# Cerebrospinal fluid proteome of human chronic pain patients on long-term intrathecal morphine [1-303 of 606]

Cerebrospinal fluid was sampled from chronic pain patients who had received morphine for more than two years through an implanted pump delivering the drug directly into the spinal fluid (intrathecal administration). Morphine is an opioid that acts mainly on mu-opioid receptors, including those in the spinal dorsal horn, which is why intrathecal delivery gives strong pain relief at low doses. Proteins were precipitated from the fluid, digested with trypsin and quantified label-free by spectral counting.

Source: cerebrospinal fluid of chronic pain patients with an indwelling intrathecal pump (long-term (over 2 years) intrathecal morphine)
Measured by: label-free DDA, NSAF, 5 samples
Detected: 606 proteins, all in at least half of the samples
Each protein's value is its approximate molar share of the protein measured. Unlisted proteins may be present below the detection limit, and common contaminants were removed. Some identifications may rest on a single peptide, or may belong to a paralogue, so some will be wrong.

rank,symbol,accession,protein name,share (%)
1,ALB,P02768,Albumin,16
2,TTR,P02766,Transthyretin,6.2
3,PTGDS,P41222,Prostaglandin-H2 D-isomerase,4.6
4,CST3,P01034,Cystatin-C,3.5
5,IGKC,P01834,Immunoglobulin kappa constant,2.7
6,SERPINA1,P01009,Alpha-1-antitrypsin,2.4
7,TF,P02787,Serotransferrin,2.1
8,IGLC2,P0DOY2,Immunoglobulin lambda constant 2,1.9
9,APOA1,P02647,Apolipoprotein A-I,1.6
10,APOE,P02649,Apolipoprotein E,1.5
11,IGHG2,P01859,Immunoglobulin heavy constant gamma 2,1.3
12,IGHG1,P01857,Immunoglobulin heavy constant gamma 1,1.1
13,IGHG3,P01860,Immunoglobulin heavy constant gamma 3,1
14,APOA2,P02652,Apolipoprotein A-II,1
15,B2M,P61769,Beta-2-microglobulin,1
16,CLU,P10909,Clusterin,0.94
17,IGLC7,A0M8Q6,Immunoglobulin lambda constant 7,0.85
18,APOD,P05090,Apolipoprotein D,0.77
19,C3,P01024,Complement C3,0.76
20,ORM1,P02763,Alpha-1-acid glycoprotein 1,0.68
21,ORM2,P19652,Alpha-1-acid glycoprotein 2,0.68
22,SERPINA3,P01011,Alpha-1-antichymotrypsin,0.63
23,APOA4,P06727,Apolipoprotein A-IV,0.61
24,AGT,P01019,Angiotensinogen,0.61
25,HPX,P02790,Hemopexin,0.6
26,SERPINC1,P01008,Antithrombin-III,0.58
27,IGLL5,B9A064,Immunoglobulin lambda-like polypeptide 5,0.56
28,CNDP1,Q96KN2,Beta-Ala-His dipeptidase,0.54
29,GSN,P06396,Gelsolin,0.5
30,SERPINF1,P36955,Pigment epithelium-derived factor,0.47
31,GC,P02774,Vitamin D-binding protein,0.46
32,A2M,P01023,Alpha-2-macroglobulin,0.46
33,FAM3C,Q92520,Protein FAM3C,0.45
34,HP,P00738,Haptoglobin,0.4
35,IGHG4,P01861,Immunoglobulin heavy constant gamma 4,0.39
36,C4B,P0C0L5,Complement C4-B,0.36
37,C4A,P0C0L4,Complement C4-A,0.36
38,IGHA1,P01876,Immunoglobulin heavy constant alpha 1,0.35
39,TMSB4X,P62328,Thymosin beta-4,0.35
40,CHGB,P05060,Secretogranin-1,0.34
41,SCG3,Q8WXD2,Secretogranin-3,0.34
42,AZGP1,P25311,Zinc-alpha-2-glycoprotein,0.33
43,OGN,P20774,Mimecan,0.33
44,GM2A,P17900,Ganglioside GM2 activator,0.32
45,IGKV3-20,P01619,Immunoglobulin kappa variable 3-20,0.32
46,SERPINA6,P08185,Corticosteroid-binding globulin,0.31
47,SERPING1,P05155,Plasma protease C1 inhibitor,0.3
48,B4GAT1,O43505,"Beta-1,4-glucuronyltransferase 1",0.3
49,LUM,P51884,Lumican,0.28
50,CP,P00450,Ceruloplasmin,0.27
51,CHI3L1,P36222,Chitinase-3-like protein 1,0.27
52,IGHV3-7,P01780,Immunoglobulin heavy variable 3-7,0.26
53,APLP1,P51693,Amyloid beta precursor like protein 1,0.26
54,SPARCL1,Q14515,SPARC-like protein 1,0.26
55,NPC2,P61916,NPC intracellular cholesterol transporter 2,0.25
56,FGG,P02679,Fibrinogen gamma chain,0.24
57,FGB,P02675,Fibrinogen beta chain,0.24
58,LSAMP,Q13449,Limbic system-associated membrane protein,0.24
59,APP,P05067,Amyloid-beta precursor protein,0.24
60,IGHV5-51,A0A0C4DH38,Immunoglobulin heavy variable 5-51,0.24
61,ENPP2,Q13822,Autotaxin,0.23
62,CHGA,P10645,Chromogranin-A,0.23
63,SOD3,P08294,Extracellular superoxide dismutase [Cu-Zn],0.23
64,LRG1,P02750,Leucine-rich alpha-2-glycoprotein,0.23
65,CNTN1,Q12860,Contactin-1,0.23
66,A1BG,P04217,Alpha-1B-glycoprotein,0.22
67,PLTP,P55058,Phospholipid transfer protein,0.22
68,APOC3,P02656,Apolipoprotein C-III,0.22
69,LGALS3BP,Q08380,Galectin-3-binding protein,0.22
70,CD14,P08571,Monocyte differentiation antigen CD14,0.22
71,NPTX1,Q15818,Neuronal pentraxin-1,0.22
72,IGFBP7,Q16270,Insulin-like growth factor-binding protein 7,0.21
73,IGHV3-74,A0A0B4J1X5,Immunoglobulin heavy variable 3-74,0.21
74,FGA,P02671,Fibrinogen alpha chain,0.21
75,IGLV1-51,P01701,Immunoglobulin lambda variable 1-51,0.21
76,CHL1,O00533,Neural cell adhesion molecule L1-like protein,0.21
77,KLK6,Q92876,Kallikrein-6,0.21
78,CA1,P00915,Carbonic anhydrase 1,0.21
79,ACTB,P60709,"Actin, cytoplasmic 1",0.2
80,IGKV4-1,P06312,Immunoglobulin kappa variable 4-1,0.2
81,AHSG,P02765,Alpha-2-HS-glycoprotein,0.2
82,SPP1,P10451,Osteopontin,0.2
83,CPE,P16870,Carboxypeptidase E,0.2
84,IGHM,P01871,Immunoglobulin heavy constant mu,0.19
85,IGHV3-49,A0A0A0MS15,Immunoglobulin heavy variable 3-49,0.18
86,IGKV2D-24,A0A075B6R9,Probable non-functional immunoglobulin kappa variable 2D-24,0.18
87,DKK3,Q9UBP4,Dickkopf-related protein 3,0.18
88,KNG1,P01042,Kininogen-1,0.18
89,CFB,P00751,Complement factor B,0.17
90,CTSD,P07339,Cathepsin D,0.17
91,NTM,Q9P121,Neurotrimin,0.17
92,UBA52,P62987,Ubiquitin-ribosomal protein eL40 fusion protein,0.17
93,SERPINF2,P08697,Alpha-2-antiplasmin,0.16
94,SERPIND1,P05546,Heparin cofactor 2,0.16
95,ITIH4,Q14624,Inter-alpha-trypsin inhibitor heavy chain H4,0.16
96,IGKV1-5,P01602,Immunoglobulin kappa variable 1-5,0.16
97,NRCAM,Q92823,Neuronal cell adhesion molecule,0.16
98,NCAM1,P13591,Neural cell adhesion molecule 1,0.16
99,THY1,P04216,Thy-1 membrane glycoprotein,0.15
100,IGHV2-26,A0A0B4J1V2,Immunoglobulin heavy variable 2-26,0.15
101,CLEC3B,P05452,Tetranectin,0.15
102,GOT1,P17174,"Aspartate aminotransferase, cytoplasmic",0.15
103,HRG,P04196,Histidine-rich glycoprotein,0.15
104,VGF,O15240,Neurosecretory protein VGF,0.15
105,PCSK1N,Q9UHG2,ProSAAS,0.14
106,SIRPA,P78324,Tyrosine-protein phosphatase non-receptor type substrate 1,0.14
107,C1S,P09871,Complement C1s subcomponent,0.14
108,SAA4,P35542,Serum amyloid A-4 protein,0.14
109,AFM,P43652,Afamin,0.14
110,GPX3,P22352,Glutathione peroxidase 3,0.14
111,IGKV3D-11,A0A0A0MRZ8,Immunoglobulin kappa variable 3D-11,0.14
112,RBP4,P02753,Retinol-binding protein 4,0.14
113,APOH,P02749,Beta-2-glycoprotein 1,0.13
114,IGKV3D-15,A0A087WSY6,Immunoglobulin kappa variable 3D-15,0.13
115,SCG5,P05408,Neuroendocrine protein 7B2,0.13
116,PEBP1,P30086,Phosphatidylethanolamine-binding protein 1,0.13
117,RARRES2,Q99969,Retinoic acid receptor responder protein 2,0.13
118,IGHV3-38,A0A0C4DH36,Probable non-functional immunoglobulin heavy variable 3-38,0.13
119,BTD,P43251,Biotinidase,0.13
120,FN1,P02751,Fibronectin,0.13
121,SERPINA7,P05543,Thyroxine-binding globulin,0.13
122,C1QC,P02747,Complement C1q subcomponent subunit C,0.12
123,C1QB,P02746,Complement C1q subcomponent subunit B,0.12
124,NPTXR,O95502,Neuronal pentraxin receptor,0.12
125,ENDOD1,O94919,Endonuclease domain-containing 1 protein,0.12
126,HPR,P00739,Haptoglobin-related protein,0.12
127,PON1,P27169,Serum paraoxonase/arylesterase 1,0.12
128,CUTA,O60888,Protein CutA,0.12
129,PRDX2,P32119,Peroxiredoxin-2,0.12
130,IGHV5-10-1,A0A0J9YXX1,Immunoglobulin heavy variable 5-10-1,0.12
131,SEMA7A,O75326,Semaphorin-7A,0.11
132,CRTAC1,Q9NQ79,Cartilage acidic protein 1,0.11
133,IGHV6-1,A0A0B4J1U7,Immunoglobulin heavy variable 6-1,0.11
134,TIMP2,P16035,Metalloproteinase inhibitor 2,0.11
135,LDHB,P07195,L-lactate dehydrogenase B chain,0.11
136,CFD,P00746,Complement factor D,0.11
137,CLSTN1,O94985,Calsyntenin-1,0.11
138,IGKV1-6,A0A0C4DH72,Immunoglobulin kappa variable 1-6,0.1
139,ALDOA,P04075,Fructose-bisphosphate aldolase A,0.1
140,IGFBP6,P24592,Insulin-like growth factor-binding protein 6,0.1
141,SERPINA4,P29622,Kallistatin,0.1
142,SOD1,P00441,Superoxide dismutase [Cu-Zn],0.1
143,PEBP4,Q96S96,Phosphatidylethanolamine-binding protein 4,0.1
144,TGFBI,Q15582,Transforming growth factor-beta-induced protein ig-h3,0.098
145,SERPINI1,Q99574,Neuroserpin,0.097
146,IGLV3-1,P01715,Immunoglobulin lambda variable 3-1,0.093
147,EFEMP1,Q12805,EGF-containing fibulin-like extracellular matrix protein 1,0.093
148,IGHV3-64D,A0A0J9YX35,Immunoglobulin heavy variable 3-64D,0.092
149,CFH,P08603,Complement factor H,0.092
150,IGHV3-15,A0A0B4J1V0,Immunoglobulin heavy variable 3-15,0.09
151,DBI,P07108,Acyl-CoA-binding protein,0.09
152,CFI,P05156,Complement factor I,0.089
153,C1R,P00736,Complement C1r subcomponent,0.088
154,EXTL2,Q9UBQ6,Exostosin-like 2,0.088
155,C7,P10643,Complement component C7,0.087
156,CYCS,P99999,Cytochrome c,0.087
157,CACNA2D1,P54289,Voltage-dependent calcium channel subunit alpha-2/delta-1,0.087
158,ITIH2,P19823,Inter-alpha-trypsin inhibitor heavy chain H2,0.087
159,ISLR,O14498,Immunoglobulin superfamily containing leucine-rich repeat protein,0.087
160,TPI1,P60174,Triosephosphate isomerase,0.085
161,CDH2,P19022,Cadherin-2,0.084
162,ITIH1,P19827,Inter-alpha-trypsin inhibitor heavy chain H1,0.084
163,RGMB,Q6NW40,Repulsive guidance molecule B,0.084
164,F2,P00734,Prothrombin,0.083
165,PCOLCE,Q15113,Procollagen C-endopeptidase enhancer 1,0.083
166,PPIB,P23284,Peptidyl-prolyl cis-trans isomerase B,0.08
167,IGHV3-30,P01768,Immunoglobulin heavy variable 3-30,0.08
168,IGLV3-21,P80748,Immunoglobulin lambda variable 3-21,0.078
169,IGKV1D-33,P01593,Immunoglobulin kappa variable 1D-33,0.078
170,CNTN2,Q02246,Contactin-2,0.077
171,C9,P02748,Complement component C9,0.076
172,PLXDC2,Q6UX71,Plexin domain-containing protein 2,0.076
173,ALDOC,P09972,Fructose-bisphosphate aldolase C,0.076
174,IGFBP2,P18065,Insulin-like growth factor-binding protein 2,0.075
175,APOC1,P02654,Apolipoprotein C-I,0.074
176,IGHV4-34,P06331,Immunoglobulin heavy variable 4-34,0.074
177,NCAM2,O15394,Neural cell adhesion molecule 2,0.074
178,COL6A1,P12109,Collagen alpha-1(VI) chain,0.073
179,OPCML,Q14982,Opioid-binding protein/cell adhesion molecule,0.071
180,FBLN1,P23142,Fibulin-1,0.071
181,ATP6AP1,Q15904,V-type proton ATPase subunit S1,0.071
182,NEGR1,Q7Z3B1,Neuronal growth regulator 1,0.071
183,VTN,P04004,Vitronectin,0.07
184,PLG,P00747,Plasminogen,0.07
185,PROS1,P07225,Vitamin K-dependent protein S,0.069
186,JCHAIN,P01591,Immunoglobulin J chain,0.068
187,RNASET2,O00584,Ribonuclease T2,0.066
188,SH3BGRL3,Q9H299,SH3 domain-binding glutamic acid-rich-like protein 3,0.066
189,SCG2,P13521,Secretogranin-2,0.066
190,DAG1,Q14118,Dystroglycan 1,0.065
191,CGGBP1,Q9UFW8,CGG triplet repeat-binding protein 1,0.065
192,IGKV2D-40,P01614,Immunoglobulin kappa variable 2D-40,0.064
193,NICOL1,Q5BLP8,NELL2-interacting cell ontogeny regulator 1,0.064
194,CADM4,Q8NFZ8,Cell adhesion molecule 4,0.063
195,ECM1,Q16610,Extracellular matrix protein 1,0.062
196,APCS,P02743,Serum amyloid P-component,0.062
197,CDH13,P55290,Cadherin-13,0.061
198,PI16,Q6UXB8,Peptidase inhibitor 16,0.06
199,AMBP,P02760,Protein AMBP,0.06
200,SPARC,P09486,SPARC,0.06
201,NELL2,Q99435,Protein kinase C-binding protein NELL2,0.06
202,OMD,Q99983,Osteomodulin,0.06
203,CPQ,Q9Y646,Carboxypeptidase Q,0.058
204,BCAN,Q96GW7,Brevican core protein,0.058
205,APLP2,Q06481,Amyloid beta precursor like protein 2,0.057
206,NRXN1,Q9ULB1,Neurexin-1,0.057
207,PAM,P19021,Peptidyl-glycine alpha-amidating monooxygenase,0.057
208,F12,P00748,Coagulation factor XII,0.056
209,LCAT,P04180,Phosphatidylcholine-sterol acyltransferase,0.056
210,OMG,P23515,Oligodendrocyte-myelin glycoprotein,0.055
211,LY6H,O94772,Lymphocyte antigen 6H,0.055
212,IGKV3-15,P01624,Immunoglobulin kappa variable 3-15,0.053
213,IGKV1-27,A0A075B6S5,Immunoglobulin kappa variable 1-27,0.053
214,CADM3,Q8N126,Cell adhesion molecule 3,0.053
215,ALCAM,Q13740,CD166 antigen,0.053
216,IGHV4-28,A0A0C4DH34,Immunoglobulin heavy variable 4-28,0.053
217,IGLV7-46,A0A075B6I9,Immunoglobulin lambda variable 7-46,0.053
218,S100A6,P06703,Protein S100-A6,0.052
219,IGHV4-30-2,A0A087WSY4,Immunoglobulin heavy variable 4-30-2,0.052
220,IGLV2-8,P01709,Immunoglobulin lambda variable 2-8,0.052
221,IGHV1-3,A0A0C4DH29,Immunoglobulin heavy variable 1-3,0.052
222,SELENBP1,Q13228,Methanethiol oxidase,0.052
223,IGLV2-11,P01706,Immunoglobulin lambda variable 2-11,0.052
224,IGHV2-70D,A0A0C4DH43,Immunoglobulin heavy variable 2-70D,0.052
225,LYZ,P61626,Lysozyme C,0.051
226,IGKV2-30,P06310,Immunoglobulin kappa variable 2-30,0.051
227,CTSZ,Q9UBR2,Cathepsin Z,0.051
228,CD59,P13987,CD59 glycoprotein,0.048
229,GRIA4,P48058,Glutamate receptor 4,0.047
230,MMP2,P08253,72 kDa type IV collagenase,0.047
231,MCAM,P43121,Cell surface glycoprotein MUC18,0.047
232,MIA,Q16674,Melanoma-derived growth regulatory protein,0.047
233,APOC2,P02655,Apolipoprotein C-II,0.047
234,H4C1,P62805,Histone H4,0.046
235,MGP,P08493,Matrix Gla protein,0.046
236,IGSF8,Q969P0,Immunoglobulin superfamily member 8,0.045
237,NEO1,Q92859,Neogenin,0.045
238,BLVRB,P30043,Flavin reductase (NADPH),0.044
239,C1QA,P02745,Complement C1q subcomponent subunit A,0.044
240,LRRC4B,Q9NT99,Leucine-rich repeat-containing protein 4B,0.043
241,MFAP4,P55083,Microfibril-associated glycoprotein 4,0.043
242,PGLYRP2,Q96PD5,N-acetylmuramoyl-L-alanine amidase,0.042
243,IGLV3-25,P01717,Immunoglobulin lambda variable 3-25,0.042
244,RNASE4,P34096,Ribonuclease 4,0.042
245,EPDR1,Q9UM22,Mammalian ependymin-related protein 1,0.042
246,CFHR1,Q03591,Complement factor H-related protein 1,0.042
247,C8B,P07358,Complement component C8 beta chain,0.042
248,IGLV3-19,P01714,Immunoglobulin lambda variable 3-19,0.041
249,IGLV3-10,A0A075B6K4,Immunoglobulin lambda variable 3-10,0.041
250,NFASC,O94856,Neurofascin,0.041
251,IGLV3-27,P01718,Immunoglobulin lambda variable 3-27,0.041
252,C2,P06681,Complement C2,0.041
253,IGKV1D-37,P0DSN7,Probable non-functional immunoglobulinn kappa variable 1D-37,0.04
254,IGHV1-46,P01743,Immunoglobulin heavy variable 1-46,0.04
255,IGLV1-47,P01700,Immunoglobulin lambda variable 1-47,0.04
256,IGHV1-2,P23083,Immunoglobulin heavy variable 1-2,0.04
257,IGKV1-16,P04430,Immunoglobulin kappa variable 1-16,0.04
258,IGHV1-69,P01742,Immunoglobulin heavy variable 1-69,0.04
259,IGLV3-9,A0A075B6K5,Immunoglobulin lambda variable 3-9,0.04
260,IGLV1-40,P01703,Immunoglobulin lambda variable 1-40,0.04
261,IGHV3-33,P01772,Immunoglobulin heavy variable 3-33,0.04
262,SST,P61278,Somatostatin,0.04
263,IGHV3-72,A0A0B4J1Y9,Immunoglobulin heavy variable 3-72,0.04
264,IGHV1-18,A0A0C4DH31,Immunoglobulin heavy variable 1-18,0.039
265,IGHV1-24,A0A0C4DH33,Immunoglobulin heavy variable 1-24,0.039
266,IGKV1-13,P0DP09,Immunoglobulin kappa variable 1-13,0.039
267,IGHV3-43D,P0DP04,Immunoglobulin heavy variable 3-43D,0.039
268,IGHV2-5,P01817,Immunoglobulin heavy variable 2-5,0.039
269,SAA2,P0DJI9,Serum amyloid A-2 protein,0.039
270,TLX1NB,P0CAT3,Putative TLX1 neighbor protein,0.039
271,IGLV8-61,A0A075B6I0,Immunoglobulin lambda variable 8-61,0.039
272,IGLV2-14,P01704,Immunoglobulin lambda variable 2-14,0.038
273,IGKV2-29,A2NJV5,Immunoglobulin kappa variable 2-29,0.038
274,IGLV9-49,A0A0B4J1Y8,Immunoglobulin lambda variable 9-49,0.038
275,TEX12,Q9BXU0,Testis-expressed protein 12,0.038
276,PPIA,P62937,Peptidyl-prolyl cis-trans isomerase A,0.037
277,QSOX1,O00391,Sulfhydryl oxidase 1,0.037
278,NUTF2,P61970,Nuclear transport factor 2,0.037
279,NCAN,O14594,Neurocan core protein,0.037
280,CALR,P27797,Calreticulin,0.037
281,PPBP,P02775,Platelet basic protein,0.037
282,H2BC21,Q16778,Histone H2B type 2-E,0.036
283,FABP4,P15090,"Fatty acid-binding protein, adipocyte",0.036
284,FABP3,P05413,"Fatty acid-binding protein, heart",0.035
285,NRXN3,Q9Y4C0,Neurexin-3,0.035
286,LGALS1,P09382,Galectin-1,0.035
287,PENK,P01210,Proenkephalin-A,0.034
288,QPCT,Q16769,Glutaminyl-peptide cyclotransferase,0.034
289,NRN1,Q9NPD7,Neuritin,0.033
290,CCDC126,Q96EE4,Coiled-coil domain-containing protein 126,0.033
291,ITIH5,Q86UX2,Inter-alpha-trypsin inhibitor heavy chain H5,0.033
292,VSTM2A,Q8TAG5,V-set and transmembrane domain-containing protein 2A,0.033
293,ANG,P03950,Angiogenin,0.032
294,CBLN1,P23435,Cerebellin-1,0.032
295,C8A,P07357,Complement component C8 alpha chain,0.032
296,PRDX1,Q06830,Peroxiredoxin-1,0.031
297,CALM3,P0DP25,Calmodulin-3,0.031
298,NUCB1,Q02818,Nucleobindin-1,0.031
299,PRAP1,Q96NZ9,Proline-rich acidic protein 1,0.03
300,ICOSLG,O75144,ICOS ligand,0.03
301,CAT,P04040,Catalase,0.03
302,GSTP1,P09211,Glutathione S-transferase P,0.029
303,GGH,Q92820,Gamma-glutamyl hydrolase,0.029

The top of the list is the classic cerebrospinal fluid pattern: albumin and transthyretin lead, followed by prostaglandin-H2 D-isomerase (beta-trace) and cystatin C, both made largely within the central nervous system and choroid plexus. Hemoglobin chains rank unusually high, which points to some blood in the samples, so blood-derived proteins may be somewhat overrepresented. Immunoglobulins, most serpins and apolipoproteins A-I, A-II and A-IV reflect plasma proteins that normally pass into the fluid, whereas apolipoproteins E and D are largely made within the brain.